## DCLRE1A – DNA cross-link repair 1A protein in Homo sapiens

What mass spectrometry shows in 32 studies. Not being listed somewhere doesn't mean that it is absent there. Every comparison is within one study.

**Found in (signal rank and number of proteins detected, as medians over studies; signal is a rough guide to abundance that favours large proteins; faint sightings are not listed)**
• HEK293T cells | no. 4300 of 7600 (3 studies, 4200 to 4500)
• HEK293 cells | no. 4800 of 8100 (4 studies, 4200 to 7500)
• SH-SY5Y cells | no. 5400 of 8700 (1 study)
• MAST109 cells | no. 5900 of 8700 (1 study)
• KCNR cells | no. 6000 of 8700 (1 study)
• Mast97 cells | no. 6100 of 8700 (1 study)

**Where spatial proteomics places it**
• nucleus | NCI-H1975 cells, NCI-H727 cells

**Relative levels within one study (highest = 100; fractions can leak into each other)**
• CAL-51 cells 100, MCF7 cells 73, HCC1143 cells 68, T47D cells 64, down to HCC1419 cells 42

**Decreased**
• gefitinib (48 h) vs untreated, both with control siRNA [human A431 epidermoid carcinoma cells]: 1.5-fold (n=3)
• CB039 (24 h) vs DMSO [human HCT-116 colon cancer cells]: 1.9-fold (n=4)
• auxin-induced UPF1 depletion (24 h) vs DMSO [human HCT116 cells with auxin-inducible degron-tagged UPF1]: 1.6-fold (n=4)
• MG132 vs DMSO in cysteine-free medium [human HEK293T cells]: 1.8-fold (n=4)
• day 8 vs day 0 of neuronal differentiation [H9 human embryonic stem cells differentiating into induced neurons by NGN2 induction]: 1.5-fold (n=2)
• day 10 vs day 0 of neuronal differentiation [H9 human embryonic stem cells differentiating into induced neurons by NGN2 induction]: 1.7-fold (n=2)
• day 12 vs day 0 of neuronal differentiation [H9 human embryonic stem cells differentiating into induced neurons by NGN2 induction]: 1.5-fold (n=2)
• compound T (48 h) vs DMSO [human LNCaP cells]: 2.4-fold (n=3)
• IFN-γ (24 h) vs no IFN-γ, both with PTP4A1 siRNA [human NCI-H1944 lung adenocarcinoma cells]: 1.4-fold (n=3)
• IFN-γ (48 h) vs no IFN-γ, both with PTP4A1 siRNA [human NCI-H1944 lung adenocarcinoma cells]: 1.7-fold (n=3)
• PRLX-93936 (500 nM, 10 h) vs DMSO [human PANC-1 pancreatic cancer cells]: 1.5-fold (n=3)
• RMC-7977 (168 h) vs DMSO [human PANC-1 pancreatic cancer cells]: 2.7-fold (n=3)
• acidic pH 6.4 vs pH 7.4, both in hypoxia [human SW1222 colorectal cancer cells]: 2.1-fold (n=3)

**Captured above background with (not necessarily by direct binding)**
• N-terminal miniTurbo-SOX10 pull-down vs NLS-miniTurbo control [streptavidin pull-downs of biotinylated proteins from human A375 melanoma cells expressing miniTurbo-tagged SOX10 vs streptavidin pull-downs of biotinylated proteins from human A375 melanoma cells expressing nuclear-localized miniTurbo]: 2.9-fold (n=3)
• BRD9-TurboID vs mCherry-TurboID control [streptavidin pull-downs of biotinylated proteins from human A549 cells expressing BRD9-TurboID vs streptavidin pull-downs of biotinylated proteins from human A549 cells expressing mCherry-TurboID]: 5.7-fold (n=3)
• EdU-biotin nascent DNA pull-down vs no biotin-azide control [nascent DNA iPOND pull-downs from human HCT116 cells]: quantified only in untreated (n=3)
• TurboID-SCAPER pull-down vs untagged cells, both with combretastatin A4 [streptavidin pull-downs of biotinylated proteins from human Flp-In T-REx HEK293 cells]: 5.9-fold (n=2)
• eGFP-FAN1 pull-down vs parental cells without GFP-FAN1 [GFP-Trap pull-downs from nuclear-enriched extracts of human HEK293 Flp-In T-REx cells]: quantified only in eGFP-FAN1 bait (n=4)
• GFP-TRIB3 N-terminal deletion pull-down vs GFP alone [anti-GFP pull-downs from human HEK293T cells transiently expressing GFP-fusion proteins]: quantified only in TRIB3 dN (n=3)
• GFP-TRIB3 C-terminal deletion pull-down vs GFP alone [anti-GFP pull-downs from human HEK293T cells transiently expressing GFP-fusion proteins]: quantified only in TRIB3 dC (n=3)
• ZNF746 miniTurbo pull-down (DMSO) vs NLS-miniTurbo control [streptavidin pull-downs of biotinylated proteins from human HEK293T cells expressing miniTurbo fusions]: 3.1-fold (n=3)
• TurboID-TRIM52 pull-down vs TurboID-EGFP pull-down, both untreated [streptavidin pull-downs of biotinylated proteins from human RKO cells expressing TurboID-TRIM52 vs streptavidin pull-downs of biotinylated proteins from human RKO cells expressing TurboID-EGFP]: 2.2-fold (n=3)
• TurboID-CSN5 with biotin vs without biotin [streptavidin pull-downs from human RPMI8226 cells expressing TurboID-CSN5]: quantified only in biotin (n=3)
• RNF4-TULIP2 pull-down vs RNF4-TULIP2-ΔGG pull-down [Ni-NTA pull-downs of RNF4-TULIP2 constructs from human U2OS cells]: quantified only in RNF4-TULIP2 (n=2)

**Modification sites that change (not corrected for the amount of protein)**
• S191 phosphorylation (Q6PJP8): 10% serum (10 min) vs untreated [human HaCaT cells]: 2.7-fold higher (n=4)
• S590 phosphorylation (Q6PJP8): Salmonella infection (30 min) vs uninfected [human HCT116 cells]: 2.1-fold lower (n=3)
• S590 phosphorylation (Q6PJP8): vvDD-IL2 vaccinia virus infection vs mock [human PANC-1 pancreatic carcinoma cells]: 1.5-fold lower (n=4)
• S590 phosphorylation (Q6PJP8): DYRK1A(WT)-SFB overexpression vs parental [human RPE-1 retinal pigment epithelial cells]: 3.6-fold lower (n=4)
• S590 phosphorylation (Q6PJP8): kinase-dead DYRK1A(K188R)-SFB vs wild-type DYRK1A-SFB overexpression [human RPE-1 retinal pigment epithelial cells]: 3.2-fold higher (n=4)